# Whole-cell proteome of untreated wild-type mouse embryonic stem cells in 2i/Lif medium (rows 1–275 of 4956)

Wild-type mouse embryonic stem cells were maintained in naive-state medium with Lif plus GSK3 and MEK inhibitors (2i), where DNA methylation is low. A portion of each harvest was lysed in NP-40/SDS buffer and the cleared lysate analysed as the whole proteome. These cells served as untreated controls for decitabine and azacytidine treatment.

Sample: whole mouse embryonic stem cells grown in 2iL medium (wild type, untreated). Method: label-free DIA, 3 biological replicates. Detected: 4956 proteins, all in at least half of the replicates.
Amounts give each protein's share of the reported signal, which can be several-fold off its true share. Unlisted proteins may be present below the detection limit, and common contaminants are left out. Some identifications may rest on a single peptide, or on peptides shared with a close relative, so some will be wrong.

gene	protein name	share (%)
Eef1a1	Elongation factor 1-alpha 1	3.1
Gapdh	Glyceraldehyde-3-phosphate dehydrogenase	2.5
Hsp90ab1	Heat shock protein HSP 90-beta	1.9
Rpl27a	Large ribosomal subunit protein uL15	1.1
Actg1	Actin, cytoplasmic 2	1.1
Hspa8	Heat shock cognate 71 kDa protein	0.96
Tuba1c	Tubulin alpha-1C chain	0.9
Rps25	Small ribosomal subunit protein eS25	0.76
Tubb5	Tubulin beta-5 chain	0.72
Pkm	Pyruvate kinase PKM	0.69
Eif4a1	Eukaryotic initiation factor 4A-I	0.65
Tuba3a	Tubulin alpha-3 chain	0.61
Rps13	Small ribosomal subunit protein uS15	0.57
Rpl27	Large ribosomal subunit protein eL27	0.56
Nme1	Nucleoside diphosphate kinase A	0.55
Rpsa	Small ribosomal subunit protein uS2	0.54
Ywhae	14-3-3 protein epsilon	0.52
Atp5f1a	ATP synthase F(1) complex subunit alpha, mitochondrial	0.51
Pfn1	Profilin-1	0.51
Trim28	Transcription intermediary factor 1-beta	0.49
Npm1	Nucleophosmin	0.46
Ncl	Nucleolin	0.45
Rps18	Small ribosomal subunit protein uS13	0.45
Prdx4	Peroxiredoxin-4	0.45
Rps9	Small ribosomal subunit protein uS4	0.45
Fau	Ubiquitin-like FUBI-ribosomal protein eS30 fusion protein	0.43
Prdx1	Peroxiredoxin-1	0.43
Rpl18	Large ribosomal subunit protein eL18	0.41
Ran	GTP-binding nuclear protein Ran	0.41
Rps28	Small ribosomal subunit protein eS28	0.4
Rpl6	Large ribosomal subunit protein eL6	0.4
Ldha	L-lactate dehydrogenase A chain	0.4
Rpl13	Large ribosomal subunit protein eL13	0.39
Rps21	Small ribosomal subunit protein eS21	0.39
Rps16	Small ribosomal subunit protein uS9	0.36
H1-2	Histone H1.2	0.35
Set	Protein SET	0.35
Hspe1	10 kDa heat shock protein, mitochondrial	0.35
Rps3	Small ribosomal subunit protein uS3	0.34
Ddx17	Probable ATP-dependent RNA helicase DDX17	0.33
Hsp90aa1	Heat shock protein HSP 90-alpha	0.33
Pcbp1	Poly(rC)-binding protein 1	0.33
Rps27a	Ubiquitin-ribosomal protein eS31 fusion protein	0.32
Eef2	Elongation factor 2	0.32
Ckb	Creatine kinase B-type	0.31
Rpl36a	Large ribosomal subunit protein eL42	0.31
Rack1	Small ribosomal subunit protein RACK1	0.3
Hnrnpa2b1	Heterogeneous nuclear ribonucleoproteins A2/B1	0.29
Rps3a	Small ribosomal subunit protein eS1	0.29
Tuba4a	Tubulin alpha-4A chain	0.28
Rpl38	Large ribosomal subunit protein eL38	0.28
H4c1	Histone H4	0.28
Rpl22	Large ribosomal subunit protein eL22	0.27
Rpl15	Large ribosomal subunit protein eL15	0.27
Mdh2	Malate dehydrogenase, mitochondrial	0.27
Rpl7	Large ribosomal subunit protein uL30	0.26
Rpl26	Large ribosomal subunit protein uL24	0.25
Rpl17	Large ribosomal subunit protein uL22	0.25
Rps10	Small ribosomal subunit protein eS10	0.25
Rps14	Small ribosomal subunit protein uS11	0.25
Rpl4	Large ribosomal subunit protein uL4	0.25
Rpl7a	Large ribosomal subunit protein eL8	0.24
Rpl30	Large ribosomal subunit protein eL30	0.24
Rps15a	Small ribosomal subunit protein uS8	0.23
Rpl13a	Large ribosomal subunit protein uL13	0.23
Tpm1	Tropomyosin alpha-1 chain	0.23
Atp5f1b	ATP synthase F(1) complex catalytic subunit beta, mitochondrial	0.22
Ywhaz	14-3-3 protein zeta/delta	0.22
Hnrnpk	Heterogeneous nuclear ribonucleoprotein K	0.21
Rps17	Small ribosomal subunit protein eS17	0.21
Calr	Calreticulin	0.21
Fbl	rRNA 2'-O-methyltransferase fibrillarin	0.21
Rpl36	Large ribosomal subunit protein eL36	0.2
Asns	Asparagine synthetase [glutamine-hydrolyzing]	0.2
Eef1g	Elongation factor 1-gamma	0.2
Rpl14	Large ribosomal subunit protein eL14	0.2
H1-5	Histone H1.5	0.19
Ppia	Peptidyl-prolyl cis-trans isomerase A	0.19
Rtn4	Reticulon-4	0.19
Aldoa	Fructose-bisphosphate aldolase A	0.19
Lrrc59	Leucine-rich repeat-containing protein 59	0.19
Mybbp1a	Myb-binding protein 1A	0.19
Cct3	T-complex protein 1 subunit gamma	0.18
Fkbp3	Peptidyl-prolyl cis-trans isomerase FKBP3	0.18
Igf2bp1	Insulin-like growth factor 2 mRNA-binding protein 1	0.18
Rpl9	Large ribosomal subunit protein uL6	0.18
Rps6	Small ribosomal subunit protein eS6	0.17
Stip1	Stress-induced-phosphoprotein 1	0.17
Rplp0	Large ribosomal subunit protein uL10	0.17
Vdac1	Non-selective voltage-gated ion channel VDAC1	0.17
Vcp	Transitional endoplasmic reticulum ATPase	0.17
Cct8	T-complex protein 1 subunit theta	0.16
Pabpc1	Polyadenylate-binding protein 1	0.16
Rpl35	Large ribosomal subunit protein uL29	0.16
Hsp90b1	Endoplasmin	0.16
H1-4	Histone H1.4	0.16
Hnrnpu	Heterogeneous nuclear ribonucleoprotein U	0.16
Hspb1	Heat shock protein beta-1	0.16
Ddx39b	Spliceosome RNA helicase Ddx39b	0.16
Mcm3	DNA replication licensing factor MCM3	0.15
Hspa4	Heat shock 70 kDa protein 4	0.15
Lap3	Cytosol aminopeptidase	0.15
Srsf3	Serine/arginine-rich splicing factor 3	0.15
Eif4b	Eukaryotic translation initiation factor 4B	0.14
Slc25a5	ADP/ATP translocase 2	0.14
Rps2	Small ribosomal subunit protein uS5	0.14
Rps12	Small ribosomal subunit protein eS12	0.14
Rps8	Small ribosomal subunit protein eS8	0.14
Hnrnpd	Heterogeneous nuclear ribonucleoprotein D0	0.14
Hnrnpa3	Heterogeneous nuclear ribonucleoprotein A3	0.13
Tubb2b	Tubulin beta-2B chain	0.13
Eef1d	Elongation factor 1-delta	0.13
Rab10	Ras-related protein Rab-10	0.13
Pdia3	Protein disulfide-isomerase A3	0.13
Nolc1	Nucleolar and coiled-body phosphoprotein 1	0.13
Rpl5	Large ribosomal subunit protein uL18	0.13
Hnrnpa1	Heterogeneous nuclear ribonucleoprotein A1	0.13
Acta2	Actin, aortic smooth muscle	0.13
Ahcy	Adenosylhomocysteinase	0.13
Rps4x	Small ribosomal subunit protein eS4	0.13
Tcp1	T-complex protein 1 subunit alpha	0.13
Tubb4b	Tubulin beta-4B chain	0.13
Rpl24	Large ribosomal subunit protein eL24	0.12
Rcc2	Protein RCC2	0.12
Elavl1	ELAV-like protein 1	0.12
Cfl1	Cofilin-1	0.12
Get3	ATPase GET3	0.12
Kpnb1	Importin subunit beta-1	0.12
Rps19	Small ribosomal subunit protein eS19	0.12
Aars1	Alanine--tRNA ligase, cytoplasmic	0.11
Srsf6	Serine/arginine-rich splicing factor 6	0.11
Fkbp4	Peptidyl-prolyl cis-trans isomerase FKBP4	0.11
Ddx3x	ATP-dependent RNA helicase DDX3X	0.11
L1td1	LINE-1 type transposase domain-containing protein 1	0.11
Tdh	L-threonine 3-dehydrogenase, mitochondrial	0.11
Hspa5	Endoplasmic reticulum chaperone BiP	0.11
Hspd1	60 kDa heat shock protein, mitochondrial	0.11
Paics	Bifunctional phosphoribosylaminoimidazole carboxylase/phosphoribosylaminoimidazole succinocarboxamide synthetase	0.11
Idh1	Isocitrate dehydrogenase [NADP] cytoplasmic	0.11
Mdh1	Malate dehydrogenase, cytoplasmic	0.1
Taldo1	Transaldolase	0.1
Prdx2	Peroxiredoxin-2	0.1
Phb2	Prohibitin-2	0.1
Upp1	Uridine phosphorylase 1	0.1
Anp32a	Acidic leucine-rich nuclear phosphoprotein 32 family member A	0.1
Srsf1	Serine/arginine-rich splicing factor 1	0.1
Hint1	Adenosine 5'-monophosphoramidase HINT1	0.1
Hspa9	Stress-70 protein, mitochondrial	0.1
Psma1	Proteasome subunit alpha type-1	0.1
Cand1	Cullin-associated NEDD8-dissociated protein 1	0.1
Elob	Elongin-B	0.098
Pcna	Proliferating cell nuclear antigen	0.098
Sfpq	Splicing factor, proline- and glutamine-rich	0.098
Phb1	Prohibitin 1	0.097
Jup	Junction plakoglobin	0.097
Prdx6	Peroxiredoxin-6	0.096
Ube2n	Ubiquitin-conjugating enzyme E2 N	0.096
Pgk1	Phosphoglycerate kinase 1	0.095
Eif5a	Eukaryotic translation initiation factor 5A-1	0.094
Mcm5	DNA replication licensing factor MCM5	0.093
Rpl12	Large ribosomal subunit protein uL11	0.093
Ptbp1	Polypyrimidine tract-binding protein 1	0.093
G3bp1	Ras GTPase-activating protein-binding protein 1	0.092
Cct7	T-complex protein 1 subunit eta	0.092
Rplp2	Large ribosomal subunit protein P2	0.091
Khsrp	Far upstream element-binding protein 2	0.09
Rpl23a	Large ribosomal subunit protein uL23	0.09
Ppa1	Inorganic pyrophosphatase	0.09
Lta4h	Leukotriene A-4 hydrolase	0.09
Ddx5	Probable ATP-dependent RNA helicase DDX5	0.089
Ppp2ca	Serine/threonine-protein phosphatase 2A catalytic subunit alpha isoform	0.089
Sarnp	SAP domain-containing ribonucleoprotein	0.089
Slc25a4	ADP/ATP translocase 1	0.088
Cnn3	Calponin-3	0.088
Nudc	Nuclear migration protein nudC	0.088
Cacybp	Calcyclin-binding protein	0.087
Mcm2	DNA replication licensing factor MCM2	0.087
Impdh2	Inosine-5'-monophosphate dehydrogenase 2	0.087
Ddx21	Nucleolar RNA helicase 2	0.086
Msh6	DNA mismatch repair protein Msh6	0.086
Hnrnpab	Heterogeneous nuclear ribonucleoprotein A/B	0.086
Znf207	BUB3-interacting and GLEBS motif-containing protein ZNF207	0.086
Cct2	T-complex protein 1 subunit beta	0.086
Eno1	Alpha-enolase	0.085
Fubp1	Far upstream element-binding protein 1	0.085
Atp1a1	Sodium/potassium-transporting ATPase subunit alpha-1	0.085
Hnrnpm	Heterogeneous nuclear ribonucleoprotein M	0.085
Hmgb2	High mobility group protein B2	0.085
Gsr	Glutathione reductase, mitochondrial	0.084
Rpl10l	Large ribosomal subunit protein uL16-like	0.084
Rpl28	Large ribosomal subunit protein eL28	0.083
Cct5	T-complex protein 1 subunit epsilon	0.082
Dnajc7	DnaJ homolog subfamily C member 7	0.082
Eef1b	Elongation factor 1-beta	0.082
Ranbp1	Ran-specific GTPase-activating protein	0.082
Nasp	Nuclear autoantigenic sperm protein	0.081
Mat2a	S-adenosylmethionine synthase isoform type-2	0.081
Vdac2	Non-selective voltage-gated ion channel VDAC2	0.081
Cct4	T-complex protein 1 subunit delta	0.081
Pcbp2	Poly(rC)-binding protein 2	0.081
Sf3b2	Splicing factor 3B subunit 2	0.081
Tmpo	Lamina-associated polypeptide 2, isoforms alpha/zeta	0.081
Gdi2	Rab GDP dissociation inhibitor beta	0.081
Gsto1	Glutathione S-transferase omega-1	0.08
Rhoa	Transforming protein RhoA	0.08
Mcm6	DNA replication licensing factor MCM6	0.08
Hnrnpc	Heterogeneous nuclear ribonucleoproteins C1/C2	0.079
Psmd13	26S proteasome non-ATPase regulatory subunit 13	0.079
Srm	Spermidine synthase	0.079
Cct6a	T-complex protein 1 subunit zeta	0.079
Mcm4	DNA replication licensing factor MCM4	0.079
Cltc	Clathrin heavy chain 1	0.078
Pa2g4	Proliferation-associated protein 2G4	0.078
Sec61b	Protein transport protein Sec61 subunit beta	0.078
Ywhaq	14-3-3 protein theta	0.077
Prps1	Ribose-phosphate pyrophosphokinase 1	0.076
Ass1	Argininosuccinate synthase	0.076
Snrpa1	U2 small nuclear ribonucleoprotein A'	0.075
Fscn1	Fascin	0.075
Etfb	Electron transfer flavoprotein subunit beta	0.075
Shmt2	Serine hydroxymethyltransferase, mitochondrial	0.074
Mthfd1	C-1-tetrahydrofolate synthase, cytoplasmic	0.074
Cox4i1	Cytochrome c oxidase subunit 4 isoform 1, mitochondrial	0.074
Cth	Cystathionine gamma-lyase	0.074
Psat1	Phosphoserine aminotransferase	0.074
Cs	Citrate synthase, mitochondrial	0.074
Rpl8	Large ribosomal subunit protein uL2	0.074
Bcat1	Branched-chain-amino-acid aminotransferase, cytosolic	0.074
Hat1	Histone acetyltransferase type B catalytic subunit	0.074
Eif2s1	Eukaryotic translation initiation factor 2 subunit 1	0.073
Rpl23	Large ribosomal subunit protein uL14	0.072
Fxr1	RNA-binding protein FXR1	0.072
Srsf7	Serine/arginine-rich splicing factor 7	0.072
Nop2	Nucleolar protein 1	0.071
Actn4	Alpha-actinin-4	0.071
Eif4a3	Eukaryotic initiation factor 4A-III	0.07
Dut	Deoxyuridine 5'-triphosphate nucleotidohydrolase	0.07
Ppid	Peptidyl-prolyl cis-trans isomerase D	0.07
Atp5pd	ATP synthase peripheral stalk subunit d, mitochondrial	0.07
Cndp2	Cytosolic non-specific dipeptidase	0.07
Msn	Moesin	0.069
Arf5	ADP-ribosylation factor 5	0.069
Psmc2	26S proteasome regulatory subunit 7	0.068
Akr1b1	Aldo-keto reductase family 1 member B1	0.068
Fus	RNA-binding protein FUS	0.068
Psmc3	26S proteasome regulatory subunit 6A	0.068
Kpna2	Importin subunit alpha-1	0.068
Rpl35a	Large ribosomal subunit protein eL33	0.067
Rpl3	Large ribosomal subunit protein uL3	0.066
Atp5mf	ATP synthase F(0) complex subunit f, mitochondrial	0.066
Snd1	Staphylococcal nuclease domain-containing protein 1	0.066
Rpl31	Large ribosomal subunit protein eL31	0.065
Ube2d3/Ube2d2	Ubiquitin-conjugating enzyme E2 D3	0.065
Rbm14	RNA-binding protein 14	0.065
Tpi1	Triosephosphate isomerase	0.065
Mcm7	DNA replication licensing factor MCM7	0.064
Pdia6	Protein disulfide-isomerase A6	0.063
Psmb6	Proteasome subunit beta type-6	0.063
Dhx9	ATP-dependent RNA helicase A	0.063
Arpc4	Actin-related protein 2/3 complex subunit 4	0.063
Xpo1	Exportin-1	0.063
Eif6	Eukaryotic translation initiation factor 6	0.063
Tkt	Transketolase	0.062
Glud1	Glutamate dehydrogenase 1, mitochondrial	0.062
H2bc7/H2bc14/H2bc3/…	Histone H2B type 1-F/J/L	0.062
Umps	Uridine 5'-monophosphate synthase	0.061
Fasn	Fatty acid synthase	0.061
Ube2v2	Ubiquitin-conjugating enzyme E2 variant 2	0.061
Psmb2	Proteasome subunit beta type-2	0.061
Eif2a	Eukaryotic translation initiation factor 2A	0.061
Gsta4	Glutathione S-transferase A4	0.06
Eif4g1	Eukaryotic translation initiation factor 4 gamma 1	0.06
Psma7	Proteasome subunit alpha type-7	0.06
Bzw1	eIF5-mimic protein 2	0.06
Wdr1	WD repeat-containing protein 1	0.06

Translation elongation factor 1-alpha, GAPDH, HSP90-beta, actin, tubulins and ribosomal proteins head the list, as expected for proliferating cultured cells. Creatine kinase B, which is well expressed in embryonic stem cells, also ranks among the most abundant proteins.